**Caenorhabditis elegans wago-4 (Argonaute protein wago-4)**

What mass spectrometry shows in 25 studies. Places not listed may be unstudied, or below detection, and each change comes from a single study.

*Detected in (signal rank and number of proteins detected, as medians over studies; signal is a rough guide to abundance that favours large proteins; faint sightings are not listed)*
  gonad — #470 of 2500 (1 study)
  whole animal — #980 of 4700 (4 studies, 720 to 1700)
  whole organism — #1300 of 4100 (6 studies, 230 to 1900)
  whole body — #1400 of 5100 (7 studies, 680 to 2900)
  young adult — #1700 of 5200 (2 studies, 610 to 2800)
  gravid adult — #1400 of 3400 (1 study)

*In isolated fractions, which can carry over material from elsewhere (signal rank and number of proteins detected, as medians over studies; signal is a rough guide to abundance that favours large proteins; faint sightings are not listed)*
  whole animal, insoluble fraction — #1000 of 3900 (1 study)

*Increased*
  UV-B (60 mJ/cm2, 6 h) vs mock treatment [whole L1 larvae of Caenorhabditis elegans lin-52(n771) mutants]: 2.1× (n=5)
  cisplatin (300 ug/ml, 6 h) vs untreated [1-day-old adult Caenorhabditis elegans wild-type worms]: 1.6× (n=4)

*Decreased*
  GCN1 mutant vs wild type, young [polysome fraction of Caenorhabditis elegans]: 1.7× (n=3)
  day 6 vs day 0, wild type [insoluble protein aggregates from Caenorhabditis elegans]: 2.3× (n=3)
  added Sip1 vs no added chaperone [insoluble fraction of lysate from non-synchronized hsp-17 deletion Caenorhabditis elegans heated at 37 °C]: 1.9× (n=4)
  metformin (100 mM) vs untreated, in wild-type worms [whole wild-type Caenorhabditis elegans worms grown on E. coli]: 1.5× (n=3)

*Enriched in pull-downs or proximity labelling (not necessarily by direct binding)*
  TurboID::PRG-1 pull-down vs TurboID::PIE-1 3'UTR control [TurboID proximity-labelling pull-downs from adult Caenorhabditis elegans]: 2.2× (n=3)

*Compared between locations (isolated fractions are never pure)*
  gonad vs intestine, tissue pooled from five worms [Caenorhabditis elegans]: 12× higher (n=4)